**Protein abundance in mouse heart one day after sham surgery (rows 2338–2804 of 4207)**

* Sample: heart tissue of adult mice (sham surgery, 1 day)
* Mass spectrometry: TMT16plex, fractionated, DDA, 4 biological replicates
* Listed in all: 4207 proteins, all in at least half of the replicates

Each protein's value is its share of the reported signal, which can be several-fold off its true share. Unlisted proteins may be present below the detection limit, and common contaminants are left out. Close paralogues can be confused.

| gene name | protein | share (ppm) |
| --- | --- | --- |
| Mrps21 | Small ribosomal subunit protein bS21m | 14 |
| Ptgds | Prostaglandin-H2 D-isomerase | 14 |
| Cmtr1 | Cap-specific mRNA (nucleoside-2'-O-)-methyltransferase 1 | 14 |
| Mrpl19 | Large ribosomal subunit protein bL19m | 14 |
| Pcyt2 | Ethanolamine-phosphate cytidylyltransferase | 14 |
| Mars2 | Methionine--tRNA ligase, mitochondrial | 14 |
| Prepl | Prolyl endopeptidase-like | 14 |
| Col14a1 | Collagen alpha-1(XIV) chain | 14 |
| Dctn4 | Dynactin subunit 4 | 14 |
| Rcc2 | Protein RCC2 | 14 |
| Ppp6r3 | Serine/threonine-protein phosphatase 6 regulatory subunit 3 | 14 |
| Plpp3 | Phospholipid phosphatase 3 | 14 |
| Ltbp1 | Latent-transforming growth factor beta-binding protein 1 | 14 |
| Mrc2 | C-type mannose receptor 2 | 14 |
| Abraxas2 | BRISC complex subunit Abraxas 2 | 14 |
| Srrt | Serrate RNA effector molecule homolog | 14 |
| Larp4b | La-related protein 4B | 14 |
| Lrrfip2 | Leucine-rich repeat flightless-interacting protein 2 | 14 |
| Scamp2 | Secretory carrier-associated membrane protein 2 | 14 |
| Nbas | Neuroblastoma-amplified sequence | 14 |
| Exoc4 | Exocyst complex component 4 | 14 |
| Sntb2 | Beta-2-syntrophin | 14 |
| RtcA | RNA 3'-terminal phosphate cyclase | 14 |
| Dmac2l | ATP synthase subunit s, mitochondrial | 14 |
| Tspo | Translocator protein | 14 |
| Abcc8 | ATP-binding cassette, sub-family C (CFTR/MRP), member 8 | 14 |
| Atp6v1e1 | V-type proton ATPase subunit E 1 | 14 |
| Nectin2 | Nectin-2 | 14 |
| Ybx3 | Y-box-binding protein 3 | 14 |
| Itpa | Inosine triphosphate pyrophosphatase | 14 |
| Swap70 | Switch-associated protein 70 | 14 |
| Prkca | Protein kinase C alpha type | 14 |
| Calm1 | Calmodulin-1 | 14 |
| Trim32 | E3 ubiquitin-protein ligase TRIM32 | 14 |
| Nae1 | NEDD8-activating enzyme E1 regulatory subunit | 14 |
| Smim8 | Small integral membrane protein 8 | 14 |
| Aven | Cell death regulator Aven | 14 |
| Isyna1 | Inositol-3-phosphate synthase 1 | 14 |
| Supt5h | Transcription elongation factor SPT5 | 14 |
| Septin4 | Septin-4 | 14 |
| Iah1 | Isoamyl acetate-hydrolyzing esterase 1 homolog | 14 |
| Hbb-b1 | Hemoglobin subunit beta-1 | 14 |
| Grb14 | Growth factor receptor-bound protein 14 | 14 |
| Ubqln4 | Ubiquilin-4 | 14 |
| Grb10 | Growth factor receptor-bound protein 10 | 13 |
| Rad23b | UV excision repair protein RAD23 homolog B | 13 |
| Ap1m1 | AP-1 complex subunit mu-1 | 13 |
| Ecm1 | Extracellular matrix protein 1 | 13 |
| Hprt1 | Hypoxanthine-guanine phosphoribosyltransferase | 13 |
| Tars2 | Threonine--tRNA ligase, mitochondrial | 13 |
| Dhx15 | ATP-dependent RNA helicase DHX15 | 13 |
| Abhd10 | Palmitoyl-protein thioesterase ABHD10, mitochondrial | 13 |
| Pcdh1 | Protocadherin 1 | 13 |
| Sec16a | Protein transport protein Sec16A | 13 |
| Dis3l2 | DIS3-like exonuclease 2 | 13 |
| Atp2a3 | Sarcoplasmic/endoplasmic reticulum calcium ATPase 3 | 13 |
| Enah | Protein enabled homolog | 13 |
| Lman2 | Vesicular integral-membrane protein VIP36 | 13 |
| U2af2 | Splicing factor U2AF 65 kDa subunit | 13 |
| Grcc10 | Protein C10 | 13 |
| Babam1 | BRISC and BRCA1-A complex member 1 | 13 |
| Cwc15 | Spliceosome-associated protein CWC15 homolog | 13 |
| Parp3 | Protein mono-ADP-ribosyltransferase PARP3 | 13 |
| Mrps15 | Small ribosomal subunit protein uS15m | 13 |
| Mrps12 | Small ribosomal subunit protein uS12m | 13 |
| Map3k20 | Mitogen-activated protein kinase kinase kinase 20 | 13 |
| Irgq | Immunity-related GTPase family Q protein | 13 |
| Chid1 | Chitinase domain-containing protein 1 | 13 |
| Mrpl20 | Large ribosomal subunit protein bL20m | 13 |
| Pnpo | Pyridoxine-5'-phosphate oxidase | 13 |
| Bnip3 | BCL2/adenovirus E1B 19 kDa protein-interacting protein 3 | 13 |
| Nln | Neurolysin, mitochondrial | 13 |
| Srsf10 | Serine/arginine-rich splicing factor 10 | 13 |
| Snrpa | U1 small nuclear ribonucleoprotein A | 13 |
| Dip2c | Disco-interacting protein 2 homolog C | 13 |
| Lyz2 | Lysozyme C-2 | 13 |
| H2-L | H-2 class I histocompatibility antigen, L-D alpha chain | 13 |
| Ptk2 | Focal adhesion kinase 1 | 13 |
| Ssr4 | Translocon-associated protein subunit delta | 13 |
| Rap1gds1 | Rap1 GTPase-GDP dissociation stimulator 1 | 13 |
| Nfkb2 | Nuclear factor NF-kappa-B p100 subunit | 13 |
| Cpped1 | Serine/threonine-protein phosphatase CPPED1 | 13 |
| Ppm1g | Protein phosphatase 1G | 13 |
| Rnf123 | E3 ubiquitin-protein ligase RNF123 | 13 |
| Ndufa11 | NADH dehydrogenase [ubiquinone] 1 alpha subcomplex subunit 11 | 13 |
| Heatr5b | HEAT repeat-containing protein 5B | 13 |
| Ccn2 | CCN family member 2 | 13 |
| Pnkp | Bifunctional polynucleotide phosphatase/kinase | 13 |
| Fars2 | Phenylalanine--tRNA ligase, mitochondrial | 13 |
| Mtg1 | Mitochondrial ribosome-associated GTPase 1 | 13 |
| Eif3f | Eukaryotic translation initiation factor 3 subunit F | 13 |
| Ykt6 | Synaptobrevin homolog YKT6 | 13 |
| Sec24c | Sec24-related gene family, member C (S. cerevisiae) | 13 |
| Cpsf7 | Cleavage and polyadenylation specificity factor subunit 7 | 13 |
| Hax1 | HCLS1-associated protein X-1 | 13 |
| Slc12a4 | Solute carrier family 12 member 4 | 13 |
| Limd1 | LIM domain-containing protein 1 | 13 |
| Dars2 | Aspartate--tRNA ligase, mitochondrial | 13 |
| Rbm22 | Pre-mRNA-splicing factor RBM22 | 13 |
| Thbd | Thrombomodulin | 13 |
| Abcc1 | Multidrug resistance-associated protein 1 | 13 |
| Ttc19 | Tetratricopeptide repeat protein 19, mitochondrial | 13 |
| Rilpl1 | RILP-like protein 1 | 13 |
| Mrpl2 | Large ribosomal subunit protein uL2m | 13 |
| Tmsb10 | Thymosin beta-10 | 13 |
| Psmd7 | 26S proteasome non-ATPase regulatory subunit 7 | 13 |
| Cyb5b | Cytochrome b5 type B | 13 |
| Mark3 | MAP/microtubule affinity-regulating kinase 3 | 13 |
| Gnaq | Guanine nucleotide-binding protein G(q) subunit alpha | 13 |
| Ppp6c | Serine/threonine-protein phosphatase 6 catalytic subunit | 13 |
| Ptpmt1 | Phosphatidylglycerophosphatase and protein-tyrosine phosphatase 1 | 13 |
| Cdkn1b | Cyclin-dependent kinase inhibitor 1B | 13 |
| Cul3 | Cullin-3 | 12 |
| Mrps11 | Small ribosomal subunit protein uS11m | 12 |
| Sh2d4a | SH2 domain-containing protein 4A | 12 |
| Nek9 | Serine/threonine-protein kinase Nek9 | 12 |
| Itgb1bp2 | Integrin beta-1-binding protein 2 | 12 |
| Slc3a2 | Amino acid transporter heavy chain SLC3A2 | 12 |
| Stab1 | Stabilin-1 | 12 |
| Fmo2 | Dimethylaniline monooxygenase [N-oxide-forming] 2 | 12 |
| Vps33b | Vacuolar protein sorting-associated protein 33B | 12 |
| Arhgap17 | Rho GTPase-activating protein 17 | 12 |
| Nup35 | Nucleoporin NUP35 | 12 |
| Stt3a | Dolichyl-diphosphooligosaccharide--protein glycosyltransferase subunit STT3A | 12 |
| Ndc1 | Nucleoporin NDC1 | 12 |
| Sspn | Sarcospan | 12 |
| Kifbp | KIF-binding protein | 12 |
| Mindy2 | Ubiquitin carboxyl-terminal hydrolase MINDY-2 | 12 |
| Lmod3 | Leiomodin-3 | 12 |
| Tomm6 | Mitochondrial import receptor subunit TOM6 homolog | 12 |
| Nherf1 | Na(+)/H(+) exchange regulatory cofactor NHE-RF1 | 12 |
| Slc27a4 | Long-chain fatty acid transport protein 4 | 12 |
| Cilp | Cartilage intermediate layer protein 1 | 12 |
| Carnmt1 | Carnosine N-methyltransferase | 12 |
| Pkn1 | Serine/threonine-protein kinase N1 | 12 |
| Mrpl17 | Large ribosomal subunit protein bL17m | 12 |
| Aspscr1 | Tether containing UBX domain for GLUT4 | 12 |
| Ruvbl1 | RuvB-like 1 | 12 |
| Mesd | LRP chaperone MESD | 12 |
| Dnajc13 | DnaJ heat shock protein family (Hsp40) member C13 | 12 |
| Rprd1b | Regulation of nuclear pre-mRNA domain-containing protein 1B | 12 |
| Apom | Apolipoprotein M | 12 |
| Lamtor5 | Ragulator complex protein LAMTOR5 | 12 |
| Ubac1 | Ubiquitin-associated domain-containing protein 1 | 12 |
| Rbm8a | RNA-binding protein 8A | 12 |
| Rnf213 | E3 ubiquitin-protein ligase RNF213 | 12 |
| Crls1 | Cardiolipin synthase (CMP-forming) | 12 |
| Prelp | Prolargin | 12 |
| Fam114a2 | Protein FAM114A2 | 12 |
| Magoh | Protein mago nashi homolog | 12 |
| Sfxn3 | Sideroflexin-3 | 12 |
| Osbpl8 | Oxysterol-binding protein-related protein 8 | 12 |
| Plcb3 | 1-phosphatidylinositol 4,5-bisphosphate phosphodiesterase beta-3 | 12 |
| Atp8a1 | Phospholipid-transporting ATPase IA | 12 |
| Saa2 | Serum amyloid A-2 protein | 12 |
| Pgrmc2 | Membrane-associated progesterone receptor component 2 | 12 |
| Ppp1r14a | Protein phosphatase 1 regulatory subunit 14A | 12 |
| Klhl40 | Kelch-like protein 40 | 12 |
| Rnf31 | E3 ubiquitin-protein ligase RNF31 | 12 |
| Adprs | ADP-ribosylhydrolase ARH3 | 12 |
| Gbp2 | Guanylate-binding protein 2 | 12 |
| Eloc | Elongin-C | 12 |
| Mup18 | Major urinary protein 18 | 12 |
| Hnrnpab | Heterogeneous nuclear ribonucleoprotein A/B | 12 |
| Vamp5 | Vesicle-associated membrane protein 5 | 12 |
| Mrpl43 | Large ribosomal subunit protein mL43 | 12 |
| Exoc8 | Exocyst complex component 8 | 12 |
| Dmtn | Dematin | 12 |
| Prpf4 | U4/U6 small nuclear ribonucleoprotein Prp4 | 12 |
| Sart3 | Spliceosome associated factor 3, U4/U6 recycling protein | 12 |
| RTRAF | RNA transcription, translation and transport factor protein | 12 |
| Pdcd6 | Programmed cell death protein 6 | 12 |
| Gbf1 | Golgi-specific brefeldin A-resistance guanine nucleotide exchange factor 1 | 12 |
| Plcb4 | 1-phosphatidylinositol 4,5-bisphosphate phosphodiesterase | 12 |
| Gucy1b1 | Guanylate cyclase soluble subunit beta-1 | 12 |
| Itm2b | Integral membrane protein 2B | 12 |
| Szrd1 | SUZ RNA-binding domain-containing | 12 |
| Epn2 | Epsin-2 | 12 |
| Oard1 | ADP-ribose glycohydrolase OARD1 | 12 |
| Tcerg1 | Transcription elongation regulator 1 | 12 |
| H3-5 | Histone H3.3C | 12 |
| Nubp1 | Cytosolic Fe-S cluster assembly factor NUBP1 | 12 |
| Mmrn2 | Multimerin-2 | 11 |
| B4gat1 | Beta-1,4-glucuronyltransferase 1 | 11 |
| Git2 | ARF GTPase-activating protein GIT2 | 11 |
| Ablim3 | Actin-binding LIM protein 3 | 11 |
| Mtrfr | Mitochondrial translation release factor in rescue | 11 |
| Akap9 | A-kinase anchor protein 9 | 11 |
| Mta2 | Metastasis-associated protein MTA2 | 11 |
| Nudt12 | NAD-capped RNA hydrolase NUDT12 | 11 |
| Azgp1 | Zinc-alpha-2-glycoprotein | 11 |
| Fcgrt | IgG receptor FcRn large subunit p51 | 11 |
| Serpina10 | Protein Z-dependent protease inhibitor | 11 |
| Rida | 2-iminobutanoate/2-iminopropanoate deaminase | 11 |
| Tmem63b | Mechanosensitive cation channel TMEM63B | 11 |
| Cd200 | OX-2 membrane glycoprotein | 11 |
| Fkbp15 | FK506-binding protein 15 | 11 |
| Chchd10 | Coiled-coil-helix-coiled-coil-helix domain-containing 10 | 11 |
| Afap1l1 | Actin filament-associated protein 1-like 1 | 11 |
| Col3a1 | Collagen alpha-1(III) chain | 11 |
| Naalad2 | N-acetylated-alpha-linked acidic dipeptidase 2 | 11 |
| Fto | Alpha-ketoglutarate-dependent dioxygenase FTO | 11 |
| Cfd | Complement factor D | 11 |
| Vipas39 | Spermatogenesis-defective protein 39 homolog | 11 |
| Morf4l1 | Mortality factor 4-like protein 1 | 11 |
| Rpl14 | Large ribosomal subunit protein eL14 | 11 |
| Tdrd3 | Tudor domain-containing protein 3 | 11 |
| Kctd12 | BTB/POZ domain-containing protein KCTD12 | 11 |
| Srp72 | Signal recognition particle subunit SRP72 | 11 |
| Bicd2 | Protein bicaudal D homolog 2 | 11 |
| Esyt2 | Extended synaptotagmin-2 | 11 |
| Sh3bgrl | Adapter Sh3bgrl | 11 |
| Dab2 | Disabled homolog 2 | 11 |
| Homer1 | Homer protein homolog 1 | 11 |
| Elmo2 | Engulfment and cell motility protein 2 | 11 |
| Nek7 | Serine/threonine-protein kinase Nek7 | 11 |
| Cstf2 | Cleavage stimulation factor subunit 2 | 11 |
| Csnk1d | Casein kinase I isoform delta | 11 |
| Erp44 | Endoplasmic reticulum resident protein 44 | 11 |
| Psme4 | Proteasome activator complex subunit 4 | 11 |
| Emc10 | ER membrane protein complex subunit 10 | 11 |
| Srpk2 | SRSF protein kinase 2 | 11 |
| Txndc5 | Thioredoxin domain-containing protein 5 | 11 |
| Pak2 | Serine/threonine-protein kinase PAK 2 | 11 |
| Rrp9 | U3 small nucleolar RNA-interacting protein 2 | 11 |
| Nt5e | 5'-nucleotidase | 11 |
| Fastkd2 | FAST kinase domain-containing protein 2, mitochondrial | 11 |
| Dpy30 | Protein dpy-30 homolog | 11 |
| Zzef1 | Zinc finger ZZ-type and EF-hand domain-containing protein 1 | 11 |
| Mcrip2 | MAPK regulated corepressor interacting protein 2 | 11 |
| Cdc73 | Parafibromin | 11 |
| Atp2b4 | Plasma membrane calcium-transporting ATPase 4 | 11 |
| Hycc1 | Hyccin | 11 |
| Tmem165 | Putative divalent cation/proton antiporter TMEM165 | 11 |
| Kcnj11 | ATP-sensitive inward rectifier potassium channel 11 | 11 |
| Abcg2 | Broad substrate specificity ATP-binding cassette transporter ABCG2 | 11 |
| Dhx30 | ATP-dependent RNA helicase DHX30 | 11 |
| Trim25 | E3 ubiquitin/ISG15 ligase TRIM25 | 11 |
| Sirt4 | NAD-dependent protein lipoamidase sirtuin-4, mitochondrial | 11 |
| Gmfb | Glia maturation factor beta | 11 |
| Cacybp | Calcyclin-binding protein | 11 |
| Cst3 | Cystatin-C | 11 |
| Lrrc1 | Leucine-rich repeat-containing protein 1 | 11 |
| Ppp2r3a | 3222402P14Rik protein | 11 |
| Psmb5 | Proteasome subunit beta type-5 | 11 |
| Fmnl1 | Formin-like protein 1 | 11 |
| Arhgef1 | Rho guanine nucleotide exchange factor 1 | 11 |
| Stat1 | Signal transducer and activator of transcription 1 | 11 |
| Adrm1 | Proteasomal ubiquitin receptor ADRM1 | 11 |
| Tmem161a | Transmembrane protein 161A | 11 |
| Gtpbp1 | GTP-binding protein 1 | 11 |
| Rexo2 | Oligoribonuclease, mitochondrial | 11 |
| Rbm20 | RNA-binding protein 20 | 11 |
| Gorasp2 | Golgi reassembly-stacking protein 2 | 11 |
| Clcc1 | Chloride channel CLIC-like protein 1 | 11 |
| Prxl2a | Peroxiredoxin-like 2A | 11 |
| Stt3b | Dolichyl-diphosphooligosaccharide--protein glycosyltransferase subunit STT3B | 11 |
| Acox3 | Peroxisomal acyl-coenzyme A oxidase 3 | 11 |
| Luzp1 | Leucine zipper protein 1 | 11 |
| Phyhd1 | Phytanoyl-CoA dioxygenase domain-containing protein 1 | 11 |
| Mark2 | Serine/threonine-protein kinase MARK2 | 11 |
| Steap3 | Metalloreductase STEAP3 | 11 |
| Sbk2 | Serine/threonine-protein kinase SBK2 | 11 |
| Ca8 | Carbonic anhydrase-related protein | 11 |
| Tmx3 | Protein disulfide-isomerase TMX3 | 11 |
| Wipf3 | WAS/WASL-interacting protein family member 3 | 11 |
| Tefm | Transcription elongation factor, mitochondrial | 11 |
| Q6PIU9 | Uncharacterized protein FLJ45252 homolog | 11 |
| Lyrm9 | LYR motif-containing protein 9 | 11 |
| Phgdh | D-3-phosphoglycerate dehydrogenase | 11 |
| Use1 | Vesicle transport protein USE1 | 10 |
| Dnajb12 | DnaJ homolog subfamily B member 12 | 10 |
| Ccdc22 | Coiled-coil domain-containing protein 22 | 10 |
| Uaca | Uveal autoantigen with coiled-coil domains and ankyrin repeats | 10 |
| Pum2 | Pumilio homolog 2 | 10 |
| Sirt2 | NAD-dependent protein deacetylase sirtuin-2 | 10 |
| Aldh16a1 | Aldehyde dehydrogenase family 16 member A1 | 10 |
| Usp13 | Ubiquitin carboxyl-terminal hydrolase 13 | 10 |
| Eif4e | Eukaryotic translation initiation factor 4E | 10 |
| Osbpl9 | Oxysterol-binding protein-related protein 9 | 10 |
| Gnl1 | Guanine nucleotide-binding protein-like 1 | 10 |
| Ilvbl | 2-hydroxyacyl-CoA lyase 2 | 10 |
| Itpr1 | Inositol 1,4,5-trisphosphate-gated calcium channel ITPR1 | 10 |
| Fubp3 | Far upstream element (FUSE)-binding protein 3 | 10 |
| Drg2 | Developmentally-regulated GTP-binding protein 2 | 10 |
| Tmod3 | Tropomodulin-3 | 10 |
| Mrps14 | Small ribosomal subunit protein uS14m | 10 |
| Lyrm1 | LYR motif-containing protein 1 | 10 |
| Selenof | Selenoprotein F | 10 |
| Anp32b | Acidic leucine-rich nuclear phosphoprotein 32 family member B | 10 |
| Dad1 | Dolichyl-diphosphooligosaccharide--protein glycosyltransferase subunit DAD1 | 10 |
| Myg1 | MYG1 exonuclease | 10 |
| Adpgk | ADP-dependent glucokinase | 10 |
| Cdc5l | Cell division cycle 5-like protein | 10 |
| Cdipt | CDP-diacylglycerol--inositol 3-phosphatidyltransferase | 10 |
| Gstz1 | Maleylacetoacetate isomerase | 10 |
| TCAIM | T-cell activation inhibitor, mitochondrial | 10 |
| Nup214 | Nuclear pore complex protein Nup214 | 10 |
| Acap2 | Arf-GAP with coiled-coil, ANK repeat and PH domain-containing protein 2 | 10 |
| Yap1 | Transcriptional coactivator YAP1 | 10 |
| Scamp1 | Secretory carrier-associated membrane protein 1 | 10 |
| Parp4 | Protein mono-ADP-ribosyltransferase PARP4 | 10 |
| Atp11a | Phospholipid-transporting ATPase IH | 10 |
| Cnpy2 | Protein canopy homolog 2 | 10 |
| Hip1r | Huntingtin-interacting protein 1-related protein | 10 |
| Dynlrb1 | Dynein light chain roadblock-type 1 | 10 |
| Cd38 | ADP-ribosyl cyclase/cyclic ADP-ribose hydrolase 1 | 10 |
| Mrm1 | rRNA methyltransferase 1, mitochondrial | 10 |
| Wbp2 | WW domain-binding protein 2 | 10 |
| Pitpnb | Phosphatidylinositol transfer protein beta isoform | 10 |
| Cfp | Properdin | 10 |
| Pcna | Proliferating cell nuclear antigen | 10 |
| Dpt | Dermatopontin | 10 |
| Tpd52 | Tumor protein D52 | 10 |
| Cirbp | Cold-inducible RNA-binding protein | 10 |
| Ddx39a | ATP-dependent RNA helicase DDX39A | 10 |
| Tmem35a | Novel acetylcholine receptor chaperone | 10 |
| Ikbip | Inhibitor of nuclear factor kappa-B kinase-interacting protein | 10 |
| Snx1 | Sorting nexin-1 | 10 |
| Rragb | Ras-related GTP-binding protein B | 10 |
| Ubr1 | E3 ubiquitin-protein ligase UBR1 | 9.9 |
| Cpne3 | Copine-3 | 9.9 |
| Acbd5 | Acyl-CoA-binding domain-containing protein 5 | 9.9 |
| Calcoco1 | Calcium-binding and coiled-coil domain-containing protein 1 | 9.9 |
| Pnn | Pinin | 9.9 |
| Gna11 | Guanine nucleotide-binding protein subunit alpha-11 | 9.9 |
| Nos3 | Nitric oxide synthase 3 | 9.8 |
| Aspn | Asporin | 9.8 |
| Usp2 | Ubiquitin carboxyl-terminal hydrolase 2 | 9.8 |
| Txnrd3 | Thioredoxin reductase 3 | 9.8 |
| Hacd2 | Very-long-chain (3R)-3-hydroxyacyl-CoA dehydratase 2 | 9.8 |
| Cds2 | Phosphatidate cytidylyltransferase 2 | 9.8 |
| Ptpa | Serine/threonine-protein phosphatase 2A activator | 9.8 |
| Dmac1 | Distal membrane-arm assembly complex protein 1 | 9.8 |
| Them6 | Protein THEM6 | 9.8 |
| Mycbp2 | E3 ubiquitin-protein ligase MYCBP2 | 9.8 |
| Kpna2 | Importin subunit alpha-1 | 9.8 |
| Klk5 | Kallikrein c | 9.8 |
| Rab12 | Ras-related protein Rab-12 | 9.8 |
| Srsf2 | Serine/arginine-rich splicing factor 2 | 9.8 |
| Ppp2r5e | Serine/threonine-protein phosphatase 2A 56 kDa regulatory subunit epsilon isoform | 9.8 |
| Itga5 | Integrin alpha-5 | 9.8 |
| Map2k3 | Dual specificity mitogen-activated protein kinase kinase 3 | 9.8 |
| Rbm10 | RNA-binding protein 10 | 9.7 |
| Fermt3 | Fermitin family homolog 3 | 9.7 |
| Synm | Synemin | 9.7 |
| Mtnd4 | NADH-ubiquinone oxidoreductase chain 4 | 9.6 |
| Dhx29 | ATP-dependent RNA helicase DHX29 | 9.6 |
| Pnpla2 | Patatin-like phospholipase domain-containing protein 2 | 9.6 |
| Apod | Apolipoprotein D | 9.6 |
| Vps26b | Vacuolar protein sorting-associated protein 26B | 9.6 |
| Ncoa5 | Nuclear receptor coactivator 5 | 9.6 |
| Psmd12 | 26S proteasome non-ATPase regulatory subunit 12 | 9.6 |
| Rigi | Antiviral innate immune response receptor RIG-I | 9.6 |
| Stat5b | Signal transducer and activator of transcription 5B | 9.6 |
| Sltm | SAFB-like transcription modulator | 9.6 |
| Sephs2 | Selenide, water dikinase 2 | 9.5 |
| Rbmxl1 | RNA binding motif protein, X-linked-like-1 | 9.5 |
| Trim47 | E3 ubiquitin-protein ligase TRIM47 | 9.5 |
| Amfr | E3 ubiquitin-protein ligase AMFR | 9.5 |
| Ldah | Lipid droplet-associated hydrolase | 9.5 |
| Htatsf1 | 17S U2 SnRNP complex component HTATSF1 | 9.5 |
| Ppp1r14c | Protein phosphatase 1 regulatory subunit 14C | 9.5 |
| Vps4a | Vacuolar protein sorting-associated protein 4A | 9.5 |
| Uqcc5 | Ubiquinol-cytochrome c reductase complex assembly factor 5 | 9.5 |
| Ceacam1 | Cell adhesion molecule CEACAM1 | 9.5 |
| Prnp | Major prion protein | 9.5 |
| Actr1a | Alpha-centractin | 9.5 |
| Dus3l | tRNA-dihydrouridine(47) synthase [NAD(P)(+)]-like | 9.5 |
| Sike1 | Suppressor of IKBKE 1 | 9.5 |
| Usp24 | Ubiquitin carboxyl-terminal hydrolase 24 | 9.5 |
| Pex11b | Peroxisomal membrane protein 11B | 9.5 |
| Gbp9 | Guanylate-binding protein 9 | 9.4 |
| Lyn | Tyrosine-protein kinase Lyn | 9.4 |
| Ctsa | Lysosomal protective protein | 9.4 |
| Mrpl21 | Large ribosomal subunit protein bL21m | 9.4 |
| Stk10 | Serine/threonine-protein kinase 10 | 9.4 |
| Usp47 | Ubiquitin carboxyl-terminal hydrolase 47 | 9.4 |
| Snf8 | Vacuolar-sorting protein SNF8 | 9.4 |
| Acly | ATP-citrate synthase | 9.4 |
| Dhrs7 | Dehydrogenase/reductase SDR family member 7 | 9.4 |
| Nup58 | Nucleoporin p58/p45 | 9.4 |
| Strip2 | Striatin-interacting proteins 2 | 9.4 |
| Dnajc28 | DnaJ homolog subfamily C member 28 | 9.4 |
| Csnk2b | Casein kinase II subunit beta | 9.3 |
| Nt5c1a | Cytosolic 5'-nucleotidase 1A | 9.3 |
| Higd1a | HIG1 domain family member 1A, mitochondrial | 9.3 |
| Hcls1 | Hematopoietic lineage cell-specific protein | 9.3 |
| Taok1 | Serine/threonine-protein kinase TAO1 | 9.3 |
| Syne2 | Nesprin-2 | 9.3 |
| Aasdhppt | L-aminoadipate-semialdehyde dehydrogenase-phosphopantetheinyl transferase | 9.3 |
| Tsc2 | Tuberin | 9.3 |
| Tmed7 | Transmembrane p24-trafficking protein 7 | 9.3 |
| Svip | Small VCP/p97-interacting protein | 9.3 |
| Hmgb3 | High mobility group protein B3 | 9.3 |
| Yy1 | Transcriptional repressor protein YY1 | 9.3 |
| Nup205 | Nucleoporin 205 | 9.3 |
| C6 | Complement component C6 | 9.3 |
| Lipt2 | Octanoyl-[acyl-carrier-protein]:protein N-octanoyltransferase LIPT2, mitochondrial | 9.2 |
| Hdac2 | Histone deacetylase 2 | 9.2 |
| Zfr | Zinc finger RNA-binding protein | 9.2 |
| Pspc1 | Paraspeckle component 1 | 9.2 |
| Plod3 | Multifunctional procollagen lysine hydroxylase and glycosyltransferase LH3 | 9.2 |
| Pyurf | Protein preY, mitochondrial | 9.2 |
| Clns1a | Methylosome subunit pICln | 9.2 |
| Itsn2 | Intersectin-2 | 9.1 |
| Srp14 | Signal recognition particle 14 kDa protein | 9.1 |
| Dmpk | Myotonin-protein kinase | 9.1 |
| Ubqln2 | Ubiquilin-2 | 9.1 |
| Epm2aip1 | EPM2A-interacting protein 1 | 9.1 |
| Mief1 | Mitochondrial dynamics protein MID51 | 9.1 |
| Rpl19 | Large ribosomal subunit protein eL19 | 9.1 |
| Scly | Selenocysteine lyase | 9.1 |
| Snx12 | Sorting nexin-12 | 9.1 |
| Abi3bp | ABI family member 3-binding protein | 9 |
| Pisd | Phosphatidylserine decarboxylase proenzyme, mitochondrial | 9 |
| Sae1 | SUMO-activating enzyme subunit 1 | 9 |
| Mical3 | [F-actin]-monooxygenase MICAL3 | 9 |
| Ranbp2 | E3 SUMO-protein ligase RanBP2 | 9 |
| Ccdc50 | Coiled-coil domain-containing protein 50 | 9 |
| Osbpl1a | Oxysterol-binding protein-related protein 1 | 9 |
| Ufl1 | E3 UFM1-protein ligase 1 | 9 |
| Ubap2 | Ubiquitin-associated protein 2 | 9 |
| Phf5a | PHD finger-like domain-containing protein 5A | 9 |
| Otulin | Ubiquitin thioesterase otulin | 9 |
| Ttc7b | Tetratricopeptide repeat protein 7B | 9 |
| Ogt | UDP-N-acetylglucosamine--peptide N-acetylglucosaminyltransferase 110 kDa subunit | 9 |
| Hexb | Beta-hexosaminidase subunit beta | 9 |
| Vps11 | Vacuolar protein sorting-associated protein 11 homolog | 8.9 |
| Lamtor1 | Ragulator complex protein LAMTOR1 | 8.9 |
| Bax | Apoptosis regulator BAX | 8.9 |
| Ngp | Neutrophilic granule protein | 8.9 |
| Uba7 | Ubiquitin-like modifier-activating enzyme 7 | 8.9 |
| Bzw1 | eIF5-mimic protein 2 | 8.9 |
| Rpusd3 | Mitochondrial mRNA pseudouridine synthase Rpusd3 | 8.9 |
| Osgepl1 | tRNA N6-adenosine threonylcarbamoyltransferase, mitochondrial | 8.9 |
| Shc1 | SHC-transforming protein 1 | 8.9 |
| Nudt6 | Nucleoside diphosphate-linked moiety X motif 6 | 8.9 |
| Ppp2r2d | Serine/threonine-protein phosphatase 2A 55 kDa regulatory subunit B delta isoform | 8.9 |
| Myo6 | Unconventional myosin-VI | 8.8 |
| Mtrex | Exosome RNA helicase MTR4 | 8.8 |
| Strn | Striatin | 8.8 |
| Pck2 | Phosphoenolpyruvate carboxykinase [GTP], mitochondrial | 8.8 |
| Sqstm1 | Sequestosome-1 | 8.8 |
| Sdcbp | Syntenin-1 | 8.8 |
| Zmpste24 | CAAX prenyl protease 1 homolog | 8.8 |
| Rabep1 | Rab GTPase-binding effector protein 1 | 8.8 |
| Itpkb | Kinase | 8.7 |
| Frmd5 | FERM domain-containing protein 5 | 8.7 |
| Spcs2 | Signal peptidase complex subunit 2 | 8.7 |
| Snw1 | SNW domain-containing protein 1 | 8.7 |
| Vps37c | Vacuolar protein sorting-associated protein 37C | 8.7 |
| Dusp28 | Dual specificity phosphatase 28 | 8.7 |
| Ptbp2 | Polypyrimidine tract-binding protein 2 | 8.7 |
| Cstf2t | Cleavage stimulation factor subunit 2 tau variant | 8.7 |
| Palm | Paralemmin-1 | 8.7 |
| Lonp2 | Lon protease homolog 2, peroxisomal | 8.7 |
| Parl | Presenilin-associated rhomboid-like protein, mitochondrial | 8.7 |
| Ddrgk1 | DDRGK domain-containing protein 1 | 8.7 |
| Arfip1 | Arfaptin-1 | 8.7 |
| Ikbkg | NF-kappa-B essential modulator | 8.7 |
| Crkl | Crk-like protein | 8.6 |
| Gga1 | ADP-ribosylation factor-binding protein GGA1 | 8.6 |
| Slc29a1 | Equilibrative nucleoside transporter 1 | 8.6 |
| Cpsf6 | Cleavage and polyadenylation specificity factor subunit 6 | 8.5 |
| Rae1 | mRNA export factor | 8.5 |
| Pvr | Poliovirus receptor | 8.5 |